Phosphorylation sites in mouse NIH3T3 fibroblasts expressing wild-type human Erk1, day 3 versus day 1 after plating [1-315 of 631]

NIH3T3 mouse fibroblasts stably carrying wild-type human Erk1 were thawed from frozen stocks and harvested either 1 or 3 days after plating. Earlier work in this system found that Erk phosphorylation is briefly elevated in the first day after thawing and then shut off. Phosphopeptides were enriched on IMAC and measured by label-free mass spectrometry.

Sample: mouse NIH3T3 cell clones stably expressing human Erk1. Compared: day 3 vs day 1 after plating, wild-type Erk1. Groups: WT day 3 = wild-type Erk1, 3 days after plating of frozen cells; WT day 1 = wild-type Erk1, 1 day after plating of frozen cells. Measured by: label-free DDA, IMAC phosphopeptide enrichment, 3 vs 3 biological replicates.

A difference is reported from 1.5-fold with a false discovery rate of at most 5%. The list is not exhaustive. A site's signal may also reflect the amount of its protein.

Of 7708 phosphorylation sites tested, 124 were higher and 507 lower in “WT day 3” than in “WT day 1”.

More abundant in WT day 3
Gene name	Residue	Accession	Protein name	Factor	Same direction in
Nfib	S264	P97863	Nuclear factor 1 B-type	12×	2/2
Rpl19	S189	P84099	Large ribosomal subunit protein eL19	9.1×	2/2
Foxs1	S138	Q61574	Forkhead box protein S1	7.8×	3/3
Ndrg1	S352	Q62433	Protein NDRG1	6.9×	3/3
Stat5a	Y694	P42230	Signal transducer and activator of transcription 5A	6.5×	3/3
Stat5b	Y699	P42232	Signal transducer and activator of transcription 5B	6.4×	3/3
Cdk12	S333	Q14AX6	Cyclin-dependent kinase 12	5×	3/3
Bcl9l	S116	Q67FY2	B-cell CLL/lymphoma 9-like protein	4.9×	3/3
Hdgfl2	S635	Q3UMU9	Hepatoma-derived growth factor-related protein 2	4.2×	3/3
Papola	S648	Q61183	Poly(A) polymerase alpha	4.2×	3/3
Dyrk1a	S529	Q61214	Dual specificity tyrosine-phosphorylation-regulated kinase 1A	4.1×	2/2
Ppm1g	S524	Q61074	Protein phosphatase 1G	4.1×	3/3
Hnrnpc	S232	Q9Z204	Heterogeneous nuclear ribonucleoproteins C1/C2	4×	3/3
Errfi1	S301	Q99JZ7	ERBB receptor feedback inhibitor 1	3.9×	3/3
Tle6	S209	Q9WVB3	Transducin-like enhancer protein 6	3.8×	3/3
Foxk1	S199	P42128	Forkhead box protein K1	3.6×	3/3
Ccne1	S385	Q61457	G1/S-specific cyclin-E1	3.5×	2/2
Spindoc	S252	Q05AH6	Spindlin interactor and repressor of chromatin-binding protein	3.4×	3/3
Junb	T252	P09450	Transcription factor JunB	3.4×	3/3
Sun2	S281	Q8BJS4	SUN domain-containing protein 2	3.4×	3/3
Srrm2	S1614	Q8BTI8	Serine/arginine repetitive matrix protein 2	3.3×	3/3
Epb41l3	T409	Q9WV92	Band 4.1-like protein 3	3.3×	3/3
Osbpl11	S179	Q8CI95	Oxysterol-binding protein-related protein 11	3.3×	3/3
Psen1	S365	P49769	Presenilin-1	3.3×	3/3
Bod1l	S240	E9Q6J5	Biorientation of chromosomes in cell division protein 1-like 1	3.3×	2/2
Cip2a	T902	Q8BWY9	Protein CIP2A	3.2×	3/3
Errfi1	S251	Q99JZ7	ERBB receptor feedback inhibitor 1	3.2×	3/3
Srrm2	S438	Q8BTI8	Serine/arginine repetitive matrix protein 2	3.2×	2/2
Hexim2	S52	Q3TVI4	Protein HEXIM2	3.2×	2/2
Eef2k	S444	O08796	Eukaryotic elongation factor 2 kinase	3.1×	3/3
Mrtfb	S537	P59759	Myocardin-related transcription factor B	3.1×	2/2
Srrm2	S1537	Q8BTI8	Serine/arginine repetitive matrix protein 2	3.1×	3/3
Tram2	S332	Q924Z5	Translocating chain-associated membrane protein 2	3.1×	3/3
L3mbtl3	S183	Q8BLB7	Lethal(3)malignant brain tumor-like protein 3	3.1×	2/2
Eif4b	S497	Q8BGD9	Eukaryotic translation initiation factor 4B	3.1×	3/3
Dnm1l	S529	Q8K1M6	Dynamin-1-like protein	3×	3/3
Pdcd4	S457	Q61823	Programmed cell death protein 4	3×	2/2
Hmgn3	S93	Q9DCB1	High mobility group nucleosome-binding domain-containing protein 3	2.9×	3/3
Cttn	S11	Q60598	Src substrate cortactin	2.8×	2/2
Cit	S698	P49025	Citron Rho-interacting kinase	2.8×	2/2
Slx4	S880	Q6P1D7	Structure-specific endonuclease subunit SLX4	2.8×	2/2
Dact3	S6	Q0PHV7	Dapper homolog 3	2.8×	3/3
Ppp6r1	S531	Q7TSI3	Serine/threonine-protein phosphatase 6 regulatory subunit 1	2.8×	2/2
Irf2bpl	S636	Q8K3X4	Probable E3 ubiquitin-protein ligase IRF2BPL	2.7×	3/3
Sox6	S411	P40645	Transcription factor SOX-6	2.7×	3/3
Xrcc6	S518	P23475	X-ray repair cross-complementing protein 6	2.7×	3/3
Srrm2	S1849	Q8BTI8	Serine/arginine repetitive matrix protein 2	2.6×	3/3
Kdm2a	S422	P59997	Lysine-specific demethylase 2A	2.6×	3/3
Sptbn1	S257	Q62261	Spectrin beta chain, non-erythrocytic 1	2.6×	3/3
Rpl6	S21	P47911	Large ribosomal subunit protein eL6	2.6×	2/2
Ppp1r12a	S507	Q9DBR7	Protein phosphatase 1 regulatory subunit 12A	2.6×	3/3
Itprid2	S736	Q922B9	Protein ITPRID2	2.6×	3/3
Pnisr	S304	A2AJT4	Arginine/serine-rich protein PNISR	2.6×	2/2
Oxr1	S204	Q4KMM3	Oxidation resistance protein 1	2.5×	2/2
Junb	S256	P09450	Transcription factor JunB	2.5×	3/3
Hivep3	S710	A2A884	Transcription factor HIVEP3	2.5×	3/3
Srrm2	S1825	Q8BTI8	Serine/arginine repetitive matrix protein 2	2.5×	3/3
Thrap3	S860	Q569Z6	Thyroid hormone receptor-associated protein 3	2.4×	3/3
Nectin3	S465	Q9JLB9	Nectin-3	2.4×	3/3
Sptbn1	S781	Q62261	Spectrin beta chain, non-erythrocytic 1	2.4×	3/3
Gas2l1	S306	Q8JZP9	GAS2-like protein 1	2.4×	3/3
Sh3pxd2b	S528	A2AAY5	SH3 and PX domain-containing protein 2B	2.4×	3/3
Ark2n	S66	Q8BH50	Protein ARK2N	2.4×	3/3
Irf2bp2	S438	E9Q1P8	Interferon regulatory factor 2-binding protein 2	2.4×	3/3
Arhgef7	S776	Q9ES28	Rho guanine nucleotide exchange factor 7	2.4×	3/3
Srrm2	S1453	Q8BTI8	Serine/arginine repetitive matrix protein 2	2.4×	3/3
Dock7	S432	Q8R1A4	Dedicator of cytokinesis protein 7	2.3×	2/2
Specc1l	S888	Q2KN98	Cytospin-A	2.3×	3/3
Jpt1	S87	P97825	Jupiter microtubule associated homolog 1	2.3×	3/3
Nedd4	S309	P46935	E3 ubiquitin-protein ligase NEDD4	2.3×	3/3
Osbp	S380	Q3B7Z2	Oxysterol-binding protein 1	2.3×	3/3
Nherf1	S285	P70441	Na(+)/H(+) exchange regulatory cofactor NHE-RF1	2.3×	3/3
Dab2	S727	P98078	Disabled homolog 2	2.3×	2/2
Ube4b	S101	Q9ES00	Ubiquitin conjugation factor E4 B	2.3×	3/3
Mef2a	S98	Q60929	Myocyte-specific enhancer factor 2A	2.3×	3/3
Hexim1	S103	Q8R409	Protein HEXIM1	2.3×	3/3
Thrap3	S559	Q569Z6	Thyroid hormone receptor-associated protein 3	2.2×	3/3
Serbp1	S329	Q9CY58	SERPINE1 mRNA-binding protein 1	2.2×	3/3
Thrap3	S211	Q569Z6	Thyroid hormone receptor-associated protein 3	2.2×	3/3
Ranbp10	S490	Q6VN19	Ran-binding protein 10	2.2×	3/3
Klf3	S71	Q60980	Krueppel-like factor 3	2.2×	3/3
Ddhd2	S447	Q80Y98	Triacylglycerol hydrolase DDHD2	2.2×	3/3
Rcor2	S213	Q8C796	REST corepressor 2	2.2×	3/3
Bcl9	S278	Q9D219	B-cell CLL/lymphoma 9 protein	2.1×	3/3
Larp4b	S500	Q6A0A2	La-related protein 4B	2.1×	3/3
Irf2bpl	S526	Q8K3X4	Probable E3 ubiquitin-protein ligase IRF2BPL	2.1×	3/3
Lmna	T548	P48678	Prelamin-A/C	2.1×	3/3
Eif5b	S139	Q05D44	Eukaryotic translation initiation factor 5B	2.1×	3/3
Svil	S1011	Q8K4L3	Supervillin	2.1×	3/3
Camk2d	T331	Q6PHZ2	Calcium/calmodulin-dependent protein kinase type II subunit delta	2.1×	3/3
Cux1	S1506	P53564	Homeobox protein cut-like 1	2.1×	3/3
Prrc2a	S454	Q7TSC1	Protein PRRC2A	2.1×	3/3
Pcyt1a	S331	P49586	Choline-phosphate cytidylyltransferase A	2×	3/3
Arhgef2	S646	Q60875	Rho guanine nucleotide exchange factor 2	2×	3/3
Hivep3	T874	A2A884	Transcription factor HIVEP3	2×	3/3
Bcl9l	T129	Q67FY2	B-cell CLL/lymphoma 9-like protein	2×	3/3
Bcar3	S271	Q9QZK2	Breast cancer anti-estrogen resistance protein 3 homolog	2×	3/3
Nop56	S314	Q9D6Z1	Nucleolar protein 56	2×	3/3
Nck1	S85	Q99M51	SH2/SH3 adapter protein Nck1	1.9×	3/3
Hirip3	S134	Q8BLH7	HIRA-interacting protein 3	1.9×	3/3
Larp1	T626	Q6ZQ58	La-related protein 1	1.9×	3/3
Gapdh	S264	P16858	Glyceraldehyde-3-phosphate dehydrogenase	1.9×	3/3
Prp4k	S33	Q61136	Serine/threonine-protein kinase PRP4 homolog	1.9×	3/3
Bbx	S811	Q8VBW5	HMG box transcription factor BBX	1.9×	3/3
Fam53b	S168	Q8BGR5	Protein FAM53B	1.9×	3/3
Osbp	S377	Q3B7Z2	Oxysterol-binding protein 1	1.9×	3/3
Dock7	S452	Q8R1A4	Dedicator of cytokinesis protein 7	1.9×	3/3
Kif21a	S855	Q9QXL2	Kinesin-like protein KIF21A	1.9×	3/3
Ahdc1	S46	Q6PAL7	Transcription factor Gibbin	1.9×	3/3
Hsph1	T486	Q61699	Heat shock protein 105 kDa	1.9×	3/3
Pdcd4	S94	Q61823	Programmed cell death protein 4	1.9×	3/3
Top2b	S1537	Q64511	DNA topoisomerase 2-beta	1.9×	3/3
Rif1	S1565	Q6PR54	Telomere-associated protein RIF1	1.9×	3/3
Pi4kb	S277	Q8BKC8	Phosphatidylinositol 4-kinase beta	1.9×	3/3
Zfp36l1	S92	P23950	mRNA decay activator protein ZFP36L1	1.9×	3/3
Sumo1	S2	P63166	Small ubiquitin-related modifier 1	1.8×	3/3
Nck1	Y105	Q99M51	SH2/SH3 adapter protein Nck1	1.8×	3/3
Numa1	S398	E9Q7G0	Nuclear mitotic apparatus protein 1	1.8×	3/3
Mcm2	S41	P97310	DNA replication licensing factor MCM2	1.8×	3/3
Ankrd17	S2055	Q99NH0	Ankyrin repeat domain-containing protein 17	1.8×	3/3
Marcks	S138	P26645	Myristoylated alanine-rich C-kinase substrate	1.8×	3/3
Psip1	S129	Q99JF8	PC4 and SFRS1-interacting protein	1.8×	3/3
Lrp1	S4521	Q91ZX7	Prolow-density lipoprotein receptor-related protein 1	1.7×	3/3
Apbb2	S334	Q9DBR4	Amyloid beta precursor protein binding family B member 2	1.7×	3/3

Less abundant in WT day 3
Gene name	Residue	Protein id	Protein name	Factor	Same direction in
Maco1	S331	Q7TQE6	Macoilin	14×	2/2
Ect2	S397	Q07139	Protein ECT2	12×	2/2
Atf7	T53	Q8R0S1	Cyclic AMP-dependent transcription factor ATF-7	9.6×	3/3
Parva	T3	Q9EPC1	Alpha-parvin	8.5×	3/3
Spag9	S183	Q58A65	C-Jun-amino-terminal kinase-interacting protein 4	7.9×	2/2
Ncl	T76	P09405	Nucleolin	7.8×	3/3
Cast	T224	P51125	Calpastatin	7.7×	2/2
Anln	T192	Q8K298	Anillin	7.7×	3/3
Eya3	T206	P97480	Protein phosphatase EYA3	7.5×	2/2
Mustn1	T6	Q99JI1	Musculoskeletal embryonic nuclear protein 1	7.1×	3/3
Sun1	S48	Q9D666	SUN domain-containing protein 1	6.8×	2/2
Fzr1	S36	Q9R1K5	Fizzy-related protein homolog	6.7×	3/3
Afdn	S1719	Q9QZQ1	Afadin	6.6×	2/2
Ncl	T121	P09405	Nucleolin	6.5×	3/3
Rsl1d1	T399	Q8BVY0	Ribosomal L1 domain-containing protein 1	6.5×	3/3
Dync1li1	S421	Q8R1Q8	Cytoplasmic dynein 1 light intermediate chain 1	6.4×	3/3
Rrp1b	S672	Q91YK2	Ribosomal RNA processing protein 1 homolog B	6.4×	3/3
Nolc1	T610	E9Q5C9	Nucleolar and coiled-body phosphoprotein 1	6.4×	3/3
Mki67	T377	E9PVX6	Proliferation marker protein Ki-67	6.3×	3/3
Cdca8	S175	Q8BHX3	Borealin	6.3×	3/3
Nolc1	T504	E9Q5C9	Nucleolar and coiled-body phosphoprotein 1	6.2×	3/3
Mki67	S2017	E9PVX6	Proliferation marker protein Ki-67	6.2×	2/2
Rsl1d1	S326	Q8BVY0	Ribosomal L1 domain-containing protein 1	6.1×	3/3
Tpx2	T113	A2APB8	Targeting protein for Xklp2	6.1×	3/3
Ect2	T359	Q07139	Protein ECT2	6×	2/2
Cdca5	S222	Q9CPY3	Sororin	6×	3/3
Sun2	S83	Q8BJS4	SUN domain-containing protein 2	6×	2/2
Vim	S459	P20152	Vimentin	6×	3/3
Clip1	T286	Q922J3	CAP-Gly domain-containing linker protein 1	6×	2/2
Foxm1	S669	O08696	Forkhead box protein M1	5.9×	2/2
Mybbp1a	S1318	Q7TPV4	Myb-binding protein 1A	5.9×	3/3
Nup50	S234	Q9JIH2	Nuclear pore complex protein Nup50	5.8×	3/3
Calcrl	T322 and/or S327 and/or Y330	Q9R1W5	Calcitonin gene-related peptide type 1 receptor	5.8×	2/2
Anln	S293	Q8K298	Anillin	5.8×	2/2
Incenp	S284	Q9WU62	Inner centromere protein	5.8×	3/3
Kif11	T925	Q6P9P6	Kinesin-like protein KIF11	5.7×	3/3
Mcm4	S119	P49717	DNA replication licensing factor MCM4	5.6×	3/3
Nolc1	T613	E9Q5C9	Nucleolar and coiled-body phosphoprotein 1	5.6×	3/3
Tom1	T174	O88746	Target of Myb1 membrane trafficking protein	5.5×	3/3
Smtn	S304	Q921U8	Smoothelin	5.5×	3/3
Hmga1	T53	P17095	High mobility group protein HMG-I/HMG-Y	5.5×	3/3
Hells	S486	Q60848	Lymphocyte-specific helicase	5.5×	2/2
Rb1	T364	P13405	Retinoblastoma-associated protein	5.4×	3/3
Svil	S1077	Q8K4L3	Supervillin	5.4×	3/3
Sun1	S139	Q9D666	SUN domain-containing protein 1	5.4×	2/2
Rsl1d1	T407	Q8BVY0	Ribosomal L1 domain-containing protein 1	5.4×	2/2
Mki67	S2934	E9PVX6	Proliferation marker protein Ki-67	5.4×	3/3
Rsl1d1	T360	Q8BVY0	Ribosomal L1 domain-containing protein 1	5.4×	3/3
Incenp	S259	Q9WU62	Inner centromere protein	5.3×	2/2
Mki67	T1175	E9PVX6	Proliferation marker protein Ki-67	5.3×	3/3
Tor1aip1	S140	Q921T2	Torsin-1A-interacting protein 1	5.3×	3/3
Lmna	T3	P48678	Prelamin-A/C	5.3×	3/3
Tram1	S365	Q91V04	Translocating chain-associated membrane protein 1	5.3×	3/3
Scfd1	S300	Q8BRF7	Sec1 family domain-containing protein 1	5.3×	3/3
Dlgap5	S620	Q8K4R9	Disks large-associated protein 5	5.3×	2/2
Gtse1	S68	Q8R080	G2 and S phase-expressed protein 1	5.2×	3/3
Lasp1	T104	Q61792	LIM and SH3 domain protein 1	5.2×	3/3
Hmgn1	S20	P18608	Non-histone chromosomal protein HMG-14	5.2×	3/3
Hmgn1	S24	P18608	Non-histone chromosomal protein HMG-14	5.2×	3/3
Rpa1	S393	Q8VEE4	Replication protein A 70 kDa DNA-binding subunit	5.2×	3/3
Anln	S259	Q8K298	Anillin	5.1×	3/3
Incenp	S273	Q9WU62	Inner centromere protein	5.1×	3/3
Bag3	S297	Q9JLV1	BAG family molecular chaperone regulator 3	5.1×	3/3
Mcph1	T126	Q7TT79	Microcephalin	5×	3/3
Chaf1a	S310	Q9QWF0	Chromatin assembly factor 1 subunit A	5×	2/2
Osbpl8	S314	B9EJ86	Oxysterol-binding protein-related protein 8	5×	3/3
Mtdh	S565	Q80WJ7	Protein LYRIC	5×	3/3
Gmnn	S19	O88513	Geminin	5×	3/3
Tln1	S425	P26039	Talin-1	5×	3/3
Phldb1	S387	Q6PDH0	Pleckstrin homology-like domain family B member 1	5×	2/2
Npm1	S252	Q61937	Nucleophosmin	5×	3/3
Ankle2	S275	Q6P1H6	Ankyrin repeat and LEM domain-containing protein 2	4.9×	3/3
Sptbn1	S2339	Q62261	Spectrin beta chain, non-erythrocytic 1	4.9×	2/2
E2f4	T14	Q8R0K9	Transcription factor E2F4	4.9×	2/2
Tpr	S2116	F6ZDS4	Nucleoprotein TPR	4.9×	2/2
Map1b	T527	P14873	Microtubule-associated protein 1B	4.9×	3/3
Anln	S556	Q8K298	Anillin	4.8×	3/3
Mybbp1a	T1256	Q7TPV4	Myb-binding protein 1A	4.8×	3/3
Ddx3x	S594	Q62167	ATP-dependent RNA helicase DDX3X	4.7×	3/3
Vim	S42	P20152	Vimentin	4.7×	3/3
Lmnb1	T5	P14733	Lamin-B1	4.7×	3/3
Pdxdc1	S748	Q99K01	Pyridoxal-dependent decarboxylase domain-containing protein 1	4.7×	2/2
Lmnb1	S24	P14733	Lamin-B1	4.7×	3/3
Fam83d	S454	Q9D7I8	Protein FAM83D	4.7×	3/3
Flnc	S2603	Q8VHX6	Filamin-C	4.7×	3/3
Pom121	S413	Q8K3Z9	Nuclear envelope pore membrane protein POM 121	4.7×	3/3
Kif1c	S494	O35071	Kinesin-like protein KIF1C	4.6×	3/3
Cdc20	S86	Q9JJ66	Cell division cycle protein 20 homolog	4.6×	2/2
Map6	S386	Q7TSJ2	Microtubule-associated protein 6	4.6×	3/3
Pds5b	T1121	Q4VA53	Sister chromatid cohesion protein PDS5 homolog B	4.6×	3/3
Fip1l1	S235	Q9D824	Pre-mRNA 3'-end-processing factor FIP1	4.6×	3/3
Lrrfip1	S547	Q3UZ39	Leucine-rich repeat flightless-interacting protein 1	4.6×	3/3
Mki67	T3021	E9PVX6	Proliferation marker protein Ki-67	4.6×	3/3
Lmnb2	S427	P21619	Lamin-B2	4.6×	3/3
Tacc2	T743	Q9JJG0	Transforming acidic coiled-coil-containing protein 2	4.6×	2/2
Specc1	S424	Q5SXY1	Cytospin-B	4.6×	3/3
Mybbp1a	T1277	Q7TPV4	Myb-binding protein 1A	4.6×	2/2
Mxra7	S118	Q9CZH7	Matrix-remodeling-associated protein 7	4.5×	3/3
Cdc23	T596	Q8BGZ4	Cell division cycle protein 23 homolog	4.5×	3/3
Nup35	S73	Q8R4R6	Nucleoporin NUP35	4.5×	2/2
Kpna2	S62	P52293	Importin subunit alpha-1	4.5×	3/3
Cdc20	T70	Q9JJ66	Cell division cycle protein 20 homolog	4.5×	3/3
Gorasp2	S418	Q99JX3	Golgi reassembly-stacking protein 2	4.5×	2/2
Kif20a	S876	P97329	Kinesin-like protein KIF20A	4.5×	3/3
Nucks1	T179	Q80XU3	Nuclear ubiquitous casein and cyclin-dependent kinase substrate 1	4.4×	3/3
Psip1	T141	Q99JF8	PC4 and SFRS1-interacting protein	4.4×	3/3
Ufd1	S247	P70362	Ubiquitin recognition factor in ER-associated degradation protein 1	4.4×	3/3
Lrrfip1	S16	Q3UZ39	Leucine-rich repeat flightless-interacting protein 1	4.4×	3/3
Spag7	S219	Q7TNE3	Sperm-associated antigen 7	4.4×	3/3
Mki67	T527	E9PVX6	Proliferation marker protein Ki-67	4.4×	3/3
Cenpe	S2383	Q6RT24	Centromere-associated protein E	4.4×	3/3
Kif18a	S744	Q91WD7	Kinesin-like protein KIF18A	4.4×	2/2
Ranbp2	T1990	Q9ERU9	E3 SUMO-protein ligase RanBP2	4.4×	3/3
Palm	S122	Q9Z0P4	Paralemmin-1	4.3×	3/3
Tpx2	S486	A2APB8	Targeting protein for Xklp2	4.3×	3/3
Sirt2	S368	Q8VDQ8	NAD-dependent protein deacetylase sirtuin-2	4.3×	3/3
Tubgcp3	S894	P58854	Gamma-tubulin complex component 3	4.3×	3/3
Mki67	S1587	E9PVX6	Proliferation marker protein Ki-67	4.3×	3/3
Akap10	S52	O88845	A-kinase anchor protein 10, mitochondrial	4.3×	3/3
Ahctf1	S1792	Q8CJF7	Protein ELYS	4.2×	2/2
Eif4ebp1	T10	Q60876	Eukaryotic translation initiation factor 4E-binding protein 1	4.2×	2/2
Nde1	S282	Q9CZA6	Nuclear distribution protein nudE homolog 1	4.2×	3/3
Rrm2	S20	P11157	Ribonucleoside-diphosphate reductase subunit M2	4.2×	3/3
Ap3d1	S825	O54774	AP-3 complex subunit delta-1	4.2×	3/3
Baz1b	S374	Q9Z277	Tyrosine-protein kinase BAZ1B	4.2×	2/2
Hnrnpc	S229	Q9Z204	Heterogeneous nuclear ribonucleoproteins C1/C2	4.2×	3/3
Rbm42	S133	Q91V81	RNA-binding protein 42	4.2×	2/2
Rlim	S227	Q9WTV7	E3 ubiquitin-protein ligase RLIM	4.2×	3/3
Cdca2	S626	Q14B71	Cell division cycle-associated protein 2	4.2×	2/2
Hnrnpa3	S14	Q8BG05	Heterogeneous nuclear ribonucleoprotein A3	4.2×	3/3
Rif1	S2296	Q6PR54	Telomere-associated protein RIF1	4.1×	3/3
Mta2	T534	Q9R190	Metastasis-associated protein MTA2	4.1×	3/3
Smpd4	S749	Q6ZPR5	Sphingomyelin phosphodiesterase 4	4.1×	3/3
Incenp	S147	Q9WU62	Inner centromere protein	4.1×	3/3
Palm	S116	Q9Z0P4	Paralemmin-1	4.1×	3/3
Arfip1	S79	G5E8V9	Arfaptin-1	4.1×	2/2
Slmap	S469	Q3URD3	Sarcolemmal membrane-associated protein	4.1×	3/3
Pdlim5	S111	Q8CI51	PDZ and LIM domain protein 5	4.1×	3/3
Abcb1b	S659	P06795	ATP-dependent translocase ABCB1	4×	2/2
Mis18bp1	S215	Q80WQ8	Mis18-binding protein 1	4×	3/3
Osbpl8	T39	B9EJ86	Oxysterol-binding protein-related protein 8	4×	2/2
Smtn	S357	Q921U8	Smoothelin	4×	2/2
Smn1	T59	P97801	Survival motor neuron protein	4×	2/2
Mki67	S2545	E9PVX6	Proliferation marker protein Ki-67	4×	3/3
Mki67	S1000	E9PVX6	Proliferation marker protein Ki-67	4×	2/2
Pcdh19	S903	Q80TF3	Protocadherin-19	4×	2/2
Eif4b	S192	Q8BGD9	Eukaryotic translation initiation factor 4B	4×	2/2
Nolc1	S646	E9Q5C9	Nucleolar and coiled-body phosphoprotein 1	4×	3/3
Dnmt1	S150	P13864	DNA (cytosine-5)-methyltransferase 1	4×	3/3
Npm1	S139	Q61937	Nucleophosmin	4×	2/2
Gphn	S270	Q8BUV3	Gephyrin	4×	2/2
Golga2	S789	Q921M4	Golgin subfamily A member 2	4×	2/2
Tagln2	S7	Q9WVA4	Transgelin-2	4×	3/3
Wiz	S1370	O88286	Protein Wiz	4×	3/3
Peak1	S836	Q69Z38	Inactive tyrosine-protein kinase PEAK1	4×	2/2
Pola2	S126	P33611	DNA polymerase alpha subunit B	4×	3/3
Ociad1	S108	Q9CRD0	OCIA domain-containing protein 1	4×	3/3
Ahsa2	S189	Q8N9S3	Activator of 90 kDa heat shock protein ATPase homolog 2	4×	3/3
Pdlim1	S130	O70400	PDZ and LIM domain protein 1	4×	3/3
Ddx50	S85	Q99MJ9	ATP-dependent RNA helicase DDX50	4×	3/3
Baz1a	S284	O88379	Bromodomain adjacent to zinc finger domain protein 1A	3.9×	3/3
Rpl14	S139	Q9CR57	Large ribosomal subunit protein eL14	3.9×	3/3
Cdk17	Y203	Q8K0D0	Cyclin-dependent kinase 17	3.9×	3/3
Rbl1	T385	Q64701	Retinoblastoma-like protein 1	3.9×	3/3
Tnks1bp1	S178	P58871	182 kDa tankyrase-1-binding protein	3.9×	3/3
Eif4a3	S12	Q91VC3	Eukaryotic initiation factor 4A-III	3.9×	3/3
Ube2j1	S251	Q9JJZ4	Ubiquitin-conjugating enzyme E2 J1	3.9×	3/3
Map4	S798	P27546	Microtubule-associated protein 4	3.9×	2/2
Gtf2i	T558	Q9ESZ8	General transcription factor II-I	3.8×	3/3
Anln	S637	Q8K298	Anillin	3.8×	3/3
Top2a	T1245	Q01320	DNA topoisomerase 2-alpha	3.8×	2/2
Stau1	S299	Q9Z108	Double-stranded RNA-binding protein Staufen homolog 1	3.8×	2/2
Srrm2	S1688	Q8BTI8	Serine/arginine repetitive matrix protein 2	3.8×	3/3
Incenp	S72	Q9WU62	Inner centromere protein	3.8×	2/2
Plec	S1443	Q9QXS1	Plectin	3.8×	3/3
Efhd2	S74	Q9D8Y0	EF-hand domain-containing protein D2	3.8×	3/3
Khdrbs1	T33	Q60749	KH domain-containing, RNA-binding, signal transduction-associated protein 1	3.8×	3/3
Xrcc1	S446	Q60596	DNA repair protein XRCC1	3.8×	3/3
Mta1	T564	Q8K4B0	Metastasis-associated protein MTA1	3.8×	3/3
Phldb1	S491	Q6PDH0	Pleckstrin homology-like domain family B member 1	3.7×	2/2
Fam83d	S458	Q9D7I8	Protein FAM83D	3.7×	2/2
Yap1	S261	P46938	Transcriptional coactivator YAP1	3.7×	3/3
Simc1	S1122	E9Q6E9	SUMO-interacting motif-containing protein 1	3.7×	3/3
Thrap3	T870	Q569Z6	Thyroid hormone receptor-associated protein 3	3.7×	3/3
Rbl1	S1036	Q64701	Retinoblastoma-like protein 1	3.7×	3/3
Sec61b	S17	Q9CQS8	Protein transport protein Sec61 subunit beta	3.7×	3/3
Prune2	S679	Q52KR3	Protein prune homolog 2	3.7×	3/3
Washc2	S593	Q6PGL7	WASH complex subunit 2	3.7×	3/3
Nsfl1c	S140	Q9CZ44	NSFL1 cofactor p47	3.6×	3/3
Tp53bp1	S763	P70399	TP53-binding protein 1	3.6×	2/2
Clspn	S787	Q80YR7	Claspin	3.6×	3/3

Sites on mitotic and proliferation proteins are lower at day 3, including Ki-67, borealin, sororin, Tpx2, Ect2, anillin, Fzr1 and the inhibitory Cdk1 T14. This fits slower cycling as the culture ages after plating. Stat5a Y694 and Stat5b Y699 are higher at day 3, as are two sites on the Erbb feedback inhibitor Errfi1.